Tumor necrosis factor ligand superfamily member 4 (TNFSF4) in Homo sapiens

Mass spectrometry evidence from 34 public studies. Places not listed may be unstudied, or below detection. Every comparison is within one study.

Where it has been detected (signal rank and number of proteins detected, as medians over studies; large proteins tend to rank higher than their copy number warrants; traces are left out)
CD8+ T cells | no. 1100 of 2900 (1 study)
LX-2 cells | no. 2100 of 7300 (2 studies, 1400 to 2700)
WI-38 cells | no. 1400 of 2500 (1 study)
liver endothelial cells | no. 2800 of 8400 (1 study)
iPSC-derived endothelial cells | no. 2600 of 6700 (1 study)
endothelial cells | no. 2100 of 4300 (1 study)
HUVEC | no. 3100 of 8500 (3 studies, 2600 to 4600)
cardiac endothelial cells | no. 3100 of 8400 (1 study)
monocyte-derived mature dendritic cells (Homo sapiens with Human alphaherpesvirus 1) | no. 2100 of 3900 (1 study)
aortic endothelial cells | no. 2700 of 6100 (2 studies, 1800 to 3700)
lung endothelial cells | no. 3300 of 8500 (1 study)
umbilical vein endothelial cells | no. 3000 of 5900 (3 studies, 2500 to 3700)
mesenchymal stem cells | no. 2300 of 3300 (1 study)
brain endothelial cells | no. 3700 of 8500 (1 study)
kidney tubular epithelial cells | no. 3900 of 9200 (1 study)
monocyte-derived mature dendritic cells (Homo sapiens with Human alphaherpesvirus 2) | no. 2500 of 3900 (1 study)
kidney endothelial cells | no. 3900 of 8500 (1 study)
MIA PaCa-2 cells | no. 3900 of 8600 (1 study)
IMR-90 cells | no. 3700 of 7500 (1 study)
monocyte-derived mature dendritic cells | no. 2700 of 3900 (1 study)
MRC-5 cells | no. 3400 of 5900 (1 study)
MRC-5 cells (Homo sapiens with Simian adenovirus Y25 with Severe acute respiratory syndrome coronavirus 2) | no. 3600 of 5900 (1 study)
placenta barrier model | no. 4400 of 7000 (1 study)
CD4+ T cells | no. 4900 of 7700 (1 study)

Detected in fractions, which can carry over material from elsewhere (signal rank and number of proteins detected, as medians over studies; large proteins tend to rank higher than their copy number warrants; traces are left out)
C91/PL cells, virions (Homo sapiens with Human T-lymphotropic virus 1) | no. 14 of 2100 (1 study)
P493-6 cells, membranes | no. 220 of 2700 (1 study)
pancreatic stellate cells, cell surface | no. 330 of 1800 (1 study)
umbilical vein endothelial cells, mitochondria | no. 450 of 2900 (1 study)
EBV B lymphoblastoid cells, cell surface | no. 630 of 2700 (1 study)
umbilical vein endothelial cells, mitochondria (Homo sapiens with Acinetobacter baumannii) | no. 680 of 2600 (1 study)

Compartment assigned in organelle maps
cytoplasm (UniProt gives membrane) | MRC-5 cells
plasma membrane | HFFF2 cells

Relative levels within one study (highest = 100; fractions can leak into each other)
EBV B lymphoblastoid cells cell surface 100, REH cells cell surface 51
CCRF-SB cells 100, COG-LL-356h cells 92, MOLT-16 cells 13, PF-382 cells 12, down to MN-60 cells 4
iPSC-derived endothelial cells 100, HUVEC 73

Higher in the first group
EBV infection (2 days) vs uninfected — primary B cells isolated from human peripheral blood and cultured — 2.8-fold (n=3)
EBV infection (4 days) vs uninfected — primary B cells isolated from human peripheral blood and cultured — 2.9-fold (n=3)
EBV infection (7 days) vs uninfected — primary B cells isolated from human peripheral blood and cultured — 2.2-fold (n=3)
EBV infection (14 days) vs uninfected — primary B cells isolated from human peripheral blood and cultured — 1.9-fold (n=3)
EBV infection (28 days) vs uninfected — primary B cells isolated from human peripheral blood and cultured — 2.8-fold (n=3)
OX40L overexpression vs wild type — human HEK293T cells — quantified only in OX40L cells (n=4)
replicative senescent vs proliferative — NP-40-insoluble fraction of human IMR90 lung fibroblasts — quantified only in Senescent (n=4)
replicative senescent vs proliferative — NP-40-soluble fraction of human IMR90 lung fibroblasts — 1.8-fold (n=4)
replicative senescent vs proliferative, both ATP-supplemented — NP-40-soluble fraction of human IMR90 lung fibroblasts — 2-fold (n=4)
replicative senescent vs proliferative — total lysate of human IMR90 lung fibroblasts — 1.8-fold (n=4)
Inflachromene (5 days) vs untreated — proliferative early-passage human IMR90 lung fibroblasts — 2.1-fold (n=3)
replicative senescence vs proliferative cells — human IMR90 lung fibroblasts — 1.7-fold (n=4)
replicative senescence vs proliferative — human IMR90 lung fibroblasts — 1.7-fold (n=4)
replicative senescence vs proliferative, both treated with 8 uM Bortezomib for 4 h — human IMR90 lung fibroblasts — 1.6-fold (n=4)
iPSC-derived endothelial cells (day 21) vs undifferentiated iPSCs — human iPSC-derived endothelial cells vs human induced pluripotent stem cells — quantified only in iEC (n=3)
stimulation (anti-CD3/CD28, IL-12, IL-18, 18 h) vs IL-2 only — IL-2 expanded human MAIT cells isolated from blood and cultured — 5.1-fold (n=4)
ZNF217 knockout vs wild type — human RC-K8 lymphoma cell clones — 2.5-fold (n=4)
10 µM TBBPA vs DMSO (8 days) — in vitro differentiated human SGBS adipocytes — 1.8-fold (n=4)
temozolomide for 6 days vs untreated — human U251 glioblastoma cells under continuous temozolomide treatment — 2.1-fold (n=5)
temozolomide for 10 days vs untreated — human U251 glioblastoma cells under continuous temozolomide treatment — 1.7-fold (n=5)

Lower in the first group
TWS119 (7 µmol/L) vs DMSO — chronically stimulated human primary CD8+ T cells expanded in culture — 4.8-fold (n=3)
10 µM TBBPS vs DMSO (8 days) — in vitro differentiated human SGBS adipocytes — 1.6-fold (n=4)
10 µM TCBPS vs DMSO (8 days) — in vitro differentiated human SGBS adipocytes — 1.7-fold (n=4)
laminar shear stress vs static — human umbilical vein endothelial cells (HUVEC) cultured under flow or static conditions — 2.3-fold (n=4)

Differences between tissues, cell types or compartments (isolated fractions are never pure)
immortalized HCMEC/D3 cells vs primary HBMVEC — Homo sapiens — 14-fold lower (n=3)
HUVECs vs iPSCs — Homo sapiens — quantified only in HUVEC (n=3)